== Salmo salar LOC106577510, chitinase ==

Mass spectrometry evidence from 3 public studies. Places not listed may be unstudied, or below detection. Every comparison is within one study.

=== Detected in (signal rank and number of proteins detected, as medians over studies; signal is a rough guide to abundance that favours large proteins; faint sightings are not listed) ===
* blood serum  #180 of 440 (1 study)
* blood plasma  #200 of 370 (1 study)
* pituitary gland  #6600 of 9400 (1 study)